== Proteome of human MEG-01 megakaryoblastic cells transduced with an empty vector [1-284 of 7393] ==

MEG-01 is a human megakaryoblastic leukemia cell line, derived from chronic myeloid leukemia in megakaryoblastic crisis, and is used as a model of early megakaryocyte development. These cells carried an empty expression vector and served as the control in a study of FLI1, an ETS-family transcription factor required for normal megakaryocyte and platelet production. Whole-cell lysates were analysed.

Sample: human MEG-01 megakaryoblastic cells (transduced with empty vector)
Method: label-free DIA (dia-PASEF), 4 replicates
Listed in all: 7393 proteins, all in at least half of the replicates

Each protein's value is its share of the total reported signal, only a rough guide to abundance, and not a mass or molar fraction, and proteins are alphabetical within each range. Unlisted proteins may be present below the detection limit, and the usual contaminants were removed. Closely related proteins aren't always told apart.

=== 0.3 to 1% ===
symbol	protein_id	protein
ACTB/ACTG1	P60709	Actin, cytoplasmic 1
ATP5F1A	P25705	ATP synthase F(1) complex subunit alpha, mitochondrial
EEF1A1/EEF1A2	P68104	Elongation factor 1-alpha 1
GAPDH	P04406	Glyceraldehyde-3-phosphate dehydrogenase
H2AZ2	Q71UI9	Histone H2A.V
H2BC12/H2BC12L/H2BC4/…	O60814	Histone H2B type 1-K
H4C1	P62805	Histone H4
HSPA8	P11142	Heat shock cognate 71 kDa protein
HSPE1	P61604	10 kDa heat shock protein, mitochondrial
LDHB	P07195	L-lactate dehydrogenase B chain
MIF	P14174	Macrophage migration inhibitory factor
PFN1	P07737	Profilin-1
PKM	P14618	Pyruvate kinase PKM
PPIA	P62937	Peptidyl-prolyl cis-trans isomerase A
PRDX1	Q06830	Peroxiredoxin-1
PTMA	P06454	Prothymosin alpha
RAN	P62826	GTP-binding nuclear protein Ran
TUBA1C	Q9BQE3	Tubulin alpha-1C chain
TUBB	P07437	Tubulin beta chain

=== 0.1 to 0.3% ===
gene	accession	protein_name
ACAT1	P24752	Acetyl-CoA acetyltransferase, mitochondrial
ACLY	P53396	ATP-citrate synthase
ACTN4	O43707	Alpha-actinin-4
AK2	P54819	Adenylate kinase 2, mitochondrial
ALDH1A1	P00352	Aldehyde dehydrogenase 1A1
ALDOA	P04075	Fructose-bisphosphate aldolase A
ANP32B	Q92688	Acidic leucine-rich nuclear phosphoprotein 32 family member B
ARHGDIA	P52565	Rho GDP-dissociation inhibitor 1
ARHGDIB	P52566	Rho GDP-dissociation inhibitor 2
ARPC4	P59998	Actin-related protein 2/3 complex subunit 4
ATP5F1B	P06576	ATP synthase F(1) complex subunit beta, mitochondrial
ATP5MF	P56134	ATP synthase F(0) complex subunit f, mitochondrial
ATP5MG	O75964	ATP synthase F(0) complex subunit g, mitochondrial
BLVRA	P53004	Biliverdin reductase A
CA1	P00915	Carbonic anhydrase 1
CALM1/CALM2/CALM3	P0DP23	Calmodulin-1
CALR	P27797	Calreticulin
CANX	P27824	Calnexin
CAP1	Q01518	Adenylyl cyclase-associated protein 1
CCT8	P50990	T-complex protein 1 subunit theta
CDC37	Q16543	Hsp90 co-chaperone Cdc37
CFL1	P23528	Cofilin-1
CKB	P12277	Creatine kinase B-type
CLIC1	O00299	Chloride intracellular channel protein 1
CLTC	Q00610	Clathrin heavy chain 1
CMPK1	P30085	UMP-CMP kinase
COMMD9	Q9P000	COMM domain-containing protein 9
EEF1B2	P24534	Elongation factor 1-beta
EEF1D	P29692	Elongation factor 1-delta
EEF1G	P26641	Elongation factor 1-gamma
EEF2	P13639	Elongation factor 2
ENO1	P06733	Alpha-enolase
FABP5	Q01469	Fatty acid-binding protein 5
FASN	P49327	Fatty acid synthase
FAU	P62861	Ubiquitin-like FUBI-ribosomal protein eS30 fusion protein
FBL	P22087	rRNA 2'-O-methyltransferase fibrillarin
GDI2	P50395	Rab GDP dissociation inhibitor beta
GPI	P06744	Glucose-6-phosphate isomerase
H1-4/H1-3/H1-2	P10412	Histone H1.4
H1-5	P16401	Histone H1.5
H2AC4/H2AC20/H2AC18/…	P04908	Histone H2A type 1-B/E
H3-3A/H3-7	P84243	Histone H3.3
HINT1	P49773	Adenosine 5'-monophosphoramidase HINT1
HMGB1	P09429	High mobility group protein B1
HNRNPA1	P09651	Heterogeneous nuclear ribonucleoprotein A1
HNRNPA2B1	P22626	Heterogeneous nuclear ribonucleoproteins A2/B1
HNRNPA3	P51991	Heterogeneous nuclear ribonucleoprotein A3
HNRNPC	P07910	Heterogeneous nuclear ribonucleoproteins C1/C2
HNRNPD	Q14103	Heterogeneous nuclear ribonucleoprotein D0
HNRNPH1	P31943	Heterogeneous nuclear ribonucleoprotein H
HNRNPK	P61978	Heterogeneous nuclear ribonucleoprotein K
HNRNPL	P14866	Heterogeneous nuclear ribonucleoprotein L
HNRNPM	P52272	Heterogeneous nuclear ribonucleoprotein M
HNRNPU	Q00839	Heterogeneous nuclear ribonucleoprotein U
HPGD	P15428	15-hydroxyprostaglandin dehydrogenase [NAD(+)]
HSD17B12	Q53GQ0	Very-long-chain 3-oxoacyl-CoA reductase
HSP90AA1	P07900	Heat shock protein HSP 90-alpha
HSP90AB1	P08238	Heat shock protein HSP 90-beta
HSP90B1	P14625	Endoplasmin
HSPA1L	P34931	Heat shock 70 kDa protein 1-like
HSPA5	P11021	Endoplasmic reticulum chaperone BiP
HSPA9	P38646	Stress-70 protein, mitochondrial
HSPD1	P10809	60 kDa heat shock protein, mitochondrial
ILF3	Q12906	Interleukin enhancer-binding factor 3
LCP1	P13796	Plastin-2
LDHA	P00338	L-lactate dehydrogenase A chain
LRRC59	Q96AG4	Leucine-rich repeat-containing protein 59
MATR3	P43243	Matrin-3
MDH1	P40925	Malate dehydrogenase, cytoplasmic
MDH2	P40926	Malate dehydrogenase, mitochondrial
MSN	P26038	Moesin
MT-CO2	P00403	Cytochrome c oxidase subunit 2
NCL	P19338	Nucleolin
NPM1	P06748	Nucleophosmin
P4HB	P07237	Protein disulfide-isomerase
PA2G4	Q9UQ80	Proliferation-associated protein 2G4
PABPC1	P11940	Polyadenylate-binding protein 1
PARK7	Q99497	Parkinson disease protein 7
PARP1	P09874	Poly [ADP-ribose] polymerase 1
PCBP1	Q15365	Poly(rC)-binding protein 1
PDIA3	P30101	Protein disulfide-isomerase A3
PGAM1	P18669	Phosphoglycerate mutase 1
PGD	P52209	6-phosphogluconate dehydrogenase, decarboxylating
PGK1	P00558	Phosphoglycerate kinase 1
PHB2	Q99623	Prohibitin-2
PHGDH	O43175	D-3-phosphoglycerate dehydrogenase
PLK1	P53350	Serine/threonine-protein kinase PLK1
PPIB	P23284	Peptidyl-prolyl cis-trans isomerase B
PRDX3	P30048	Thioredoxin-dependent peroxide reductase, mitochondrial
PRDX5	P30044	Peroxiredoxin-5, mitochondrial
PRDX6	P30041	Peroxiredoxin-6
PTBP1	P26599	Polypyrimidine tract-binding protein 1
RACK1	P63244	Small ribosomal subunit protein RACK1
RBBP4/RBBP7	Q09028	Histone-binding protein RBBP4
RHOC/RHOA	P08134	Rho-related GTP-binding protein RhoC
RPL10	P27635	Large ribosomal subunit protein uL16
RPL10A	P62906	Large ribosomal subunit protein uL1
RPL11	P62913	Large ribosomal subunit protein uL5
RPL12	P30050	Large ribosomal subunit protein uL11
RPL13	P26373	Large ribosomal subunit protein eL13
RPL13A	P40429	Large ribosomal subunit protein uL13
RPL14	P50914	Large ribosomal subunit protein eL14
RPL17	P18621	Large ribosomal subunit protein uL22
RPL18	Q07020	Large ribosomal subunit protein eL18
RPL18A	Q02543	Large ribosomal subunit protein eL20
RPL19	P84098	Large ribosomal subunit protein eL19
RPL21	P46778	Large ribosomal subunit protein eL21
RPL22	P35268	Large ribosomal subunit protein eL22
RPL23	P62829	Large ribosomal subunit protein uL14
RPL23A	P62750	Large ribosomal subunit protein uL23
RPL26/RPL26L1	P61254	Large ribosomal subunit protein uL24
RPL27A	P46776	Large ribosomal subunit protein uL15
RPL3	P39023	Large ribosomal subunit protein uL3
RPL31	P62899	Large ribosomal subunit protein eL31
RPL32	P62910	Large ribosomal subunit protein eL32
RPL35	P42766	Large ribosomal subunit protein uL29
RPL4	P36578	Large ribosomal subunit protein uL4
RPL6	Q02878	Large ribosomal subunit protein eL6
RPL7	P18124	Large ribosomal subunit protein uL30
RPL8	P62917	Large ribosomal subunit protein uL2
RPLP0	P05388	Large ribosomal subunit protein uL10
RPLP2	P05387	Large ribosomal subunit protein P2
RPS11	P62280	Small ribosomal subunit protein uS17
RPS12	P25398	Small ribosomal subunit protein eS12
RPS13	P62277	Small ribosomal subunit protein uS15
RPS14	P62263	Small ribosomal subunit protein uS11
RPS15A	P62244	Small ribosomal subunit protein uS8
RPS16	P62249	Small ribosomal subunit protein uS9
RPS18	P62269	Small ribosomal subunit protein uS13
RPS19	P39019	Small ribosomal subunit protein eS19
RPS21	P63220	Small ribosomal subunit protein eS21
RPS25	P62851	Small ribosomal subunit protein eS25
RPS27A/UBA52	P62979	Ubiquitin-ribosomal protein eS31 fusion protein
RPS28	P62857	Small ribosomal subunit protein eS28
RPS3	P23396	Small ribosomal subunit protein uS3
RPS3A	P61247	Small ribosomal subunit protein eS1
RPS4Y1/RPS4X	P22090	Small ribosomal subunit protein eS4, Y isoform 1
RPS6	P62753	Small ribosomal subunit protein eS6
RPS7	P62081	Small ribosomal subunit protein eS7
RPS8	P62241	Small ribosomal subunit protein eS8
RPS9	P46781	Small ribosomal subunit protein uS4
RPSA	P08865	Small ribosomal subunit protein uS2
S100A6	P06703	Protein S100-A6
SERBP1	Q8NC51	SERPINE1 mRNA-binding protein 1
SETD3	Q86TU7	Actin-histidine N-methyltransferase
SH3BGRL3	Q9H299	SH3 domain-binding glutamic acid-rich-like protein 3
SLC25A3	Q00325	Solute carrier family 25 member 3
SLC25A5/SLC25A4/SLC25A6	P05141	ADP/ATP translocase 2
SNRPD2	P62316	Small nuclear ribonucleoprotein Sm D2
SNRPD3	P62318	Small nuclear ribonucleoprotein Sm D3
SNRPE	P62304	Small nuclear ribonucleoprotein E
SOD1	P00441	Superoxide dismutase [Cu-Zn]
SRM	P19623	Spermidine synthase
SRSF3	P84103	Serine/arginine-rich splicing factor 3
STIP1	P31948	Stress-induced-phosphoprotein 1
STMN1	P16949	Stathmin
SYNCRIP	O60506	Heterogeneous nuclear ribonucleoprotein Q
TAGLN2	P37802	Transgelin-2
TALDO1	P37837	Transaldolase
TBCA	O75347	Tubulin-specific chaperone A
TKT	P29401	Transketolase
TPI1	P60174	Triosephosphate isomerase
TRIM28	Q13263	Transcription intermediary factor 1-beta
TUBA3E/TUBA1C	Q6PEY2	Tubulin alpha-3E chain
TUBA4A/TUBA1C/TUBA8	P68366	Tubulin alpha-4A chain
TUBAL3/TUBA4A/TUBA1C	A6NHL2	Tubulin alpha chain-like 3
TUBB4A	P04350	Tubulin beta-4A chain
UCHL1	P09936	Ubiquitin carboxyl-terminal hydrolase isozyme L1
UROD	P06132	Uroporphyrinogen decarboxylase
VCP	P55072	Transitional endoplasmic reticulum ATPase
VDAC1	P21796	Non-selective voltage-gated ion channel VDAC1
VIM	P08670	Vimentin
XRCC6	P12956	X-ray repair cross-complementing protein 6
YWHAZ	P63104	14-3-3 protein zeta/delta

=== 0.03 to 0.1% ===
gene	protein_id	protein_name
ABRACL	Q9P1F3	Costars family protein ABRACL
AHCY	P23526	Adenosylhomocysteinase
ANXA1	P04083	Annexin A1
ARF1	P84077	ADP-ribosylation factor 1
ATP5F1C	P36542	ATP synthase F(1) complex subunit gamma, mitochondrial
ATP5F1D	P30049	ATP synthase F(1) complex subunit delta, mitochondrial
ATP5PD	O75947	ATP synthase peripheral stalk subunit d, mitochondrial
ATP5PO	P48047	ATP synthase peripheral stalk subunit OSCP, mitochondrial
BANF1	O75531	Barrier-to-autointegration factor
C1QBP	Q07021	Complement component 1 Q subcomponent-binding protein, mitochondrial
CAPZA1	P52907	F-actin-capping protein subunit alpha-1
CCT2	P78371	T-complex protein 1 subunit beta
CCT3	P49368	T-complex protein 1 subunit gamma
CCT4	P50991	T-complex protein 1 subunit delta
COX4I1	P13073	Cytochrome c oxidase subunit 4 isoform 1, mitochondrial
CS	O75390	Citrate synthase, mitochondrial
CUTA	O60888	Protein CutA
DDT	P30046	D-dopachrome decarboxylase
DDX21	Q9NR30	Nucleolar RNA helicase 2
DDX5	P17844	Probable ATP-dependent RNA helicase DDX5
DHX9	Q08211	ATP-dependent RNA helicase A
DLD	P09622	Dihydrolipoyl dehydrogenase, mitochondrial
DUT	P33316	Deoxyuridine 5'-triphosphate nucleotidohydrolase, mitochondrial
ETF1	P62495	Eukaryotic peptide chain release factor subunit 1
EZR	P15311	Ezrin
GDI1	P31150	Rab GDP dissociation inhibitor alpha
H2BC26	Q8N257	Histone H2B type 3-B
HNRNPAB	Q99729	Heterogeneous nuclear ribonucleoprotein A/B
HNRNPR	O43390	Heterogeneous nuclear ribonucleoprotein R
HNRNPUL2	Q1KMD3	Heterogeneous nuclear ribonucleoprotein U-like protein 2
HSPA1A/HSPA1B	P0DMV8	Heat shock 70 kDa protein 1A
HSPA4	P34932	Heat shock 70 kDa protein 4
KHDRBS1	Q07666	KH domain-containing, RNA-binding, signal transduction-associated protein 1
KHSRP	Q92945	Far upstream element-binding protein 2
KPNA2	P52292	Importin subunit alpha-1
KPNB1	Q14974	Importin subunit beta-1
MCM3	P25205	DNA replication licensing factor MCM3
NME1	P15531	Nucleoside diphosphate kinase A
NME2	P22392	Nucleoside diphosphate kinase B
NOP58	Q9Y2X3	Nucleolar protein 58
OLA1	Q9NTK5	Obg-like ATPase 1
PAFAH1B2	P68402	Platelet-activating factor acetylhydrolase IB subunit alpha2
PCBP2	Q15366	Poly(rC)-binding protein 2
PCBP3/PCBP1/PCBP2	P57721	Poly(rC)-binding protein 3
PEBP1	P30086	Phosphatidylethanolamine-binding protein 1
PHB1	P35232	Prohibitin 1
RAB1A/RAB1B	P62820	Ras-related protein Rab-1A
RAP1B/RAP1A	P61224	Ras-related protein Rap-1b
RBMX/RBMXL1	P38159	RNA-binding motif protein, X chromosome
RCC1	P18754	Regulator of chromosome condensation
RPL15	P61313	Large ribosomal subunit protein eL15
RPL24	P83731	Large ribosomal subunit protein eL24
RPL27	P61353	Large ribosomal subunit protein eL27
RPL28	P46779	Large ribosomal subunit protein eL28
RPL30	P62888	Large ribosomal subunit protein eL30
RPL34	P49207	Large ribosomal subunit protein eL34
RPL36	Q9Y3U8	Large ribosomal subunit protein eL36
RPL5	P46777	Large ribosomal subunit protein uL18
RPL7A	P62424	Large ribosomal subunit protein eL8
RPL9	P32969	Large ribosomal subunit protein uL6
RPS10	P46783	Small ribosomal subunit protein eS10
RPS15	P62841	Small ribosomal subunit protein uS19
RPS2	P15880	Small ribosomal subunit protein uS5
RPS20	P60866	Small ribosomal subunit protein uS10
RPS23	P62266	Small ribosomal subunit protein uS12
RPS26	P62854	Small ribosomal subunit protein eS26
RPS29	P62273	Small ribosomal subunit protein uS14
RPS4X	P62701	Small ribosomal subunit protein eS4, X isoform
RPS5	P46782	Small ribosomal subunit protein uS7
RUVBL1	Q9Y265	RuvB-like 1
SET	Q01105	Protein SET
SFPQ	P23246	Splicing factor, proline- and glutamine-rich
SHMT2	P34897	Serine hydroxymethyltransferase, mitochondrial
SLC25A4/SLC25A6	P12235	ADP/ATP translocase 1
SLC25A6	P12236	ADP/ATP translocase 3
SNRPB	P14678	Small nuclear ribonucleoprotein-associated proteins B and B'
SNRPGP15/SNRPG	A8MWD9	Putative small nuclear ribonucleoprotein G-like protein 15
SRSF1	Q07955	Serine/arginine-rich splicing factor 1
SSB	P05455	Lupus La protein
TCP1	P17987	T-complex protein 1 subunit alpha
TLN1	Q9Y490	Talin-1
TOMM40	O96008	Mitochondrial import receptor subunit TOM40 homolog
TPM2/TPM4	P07951	Tropomyosin beta chain
TPT1	P13693	Translationally-controlled tumor protein
TUFM	P49411	Elongation factor Tu, mitochondrial
TXN	P10599	Thioredoxin
VDAC2	P45880	Non-selective voltage-gated ion channel VDAC2
XPNPEP3	Q9NQH7	Xaa-Pro aminopeptidase 3
XRCC5	P13010	X-ray repair cross-complementing protein 5
YBX1	P67809	Y-box-binding protein 1
YWHAG	P61981	14-3-3 protein gamma

Cyclophilin A, elongation factor 1-alpha, actin, heat shock proteins, glycolytic enzymes, histones and ribosomal proteins lead the list, as expected for a proliferating cultured line. Leukocyte plastin (LCP1) and vimentin also rank high, in keeping with the cells' hematopoietic origin.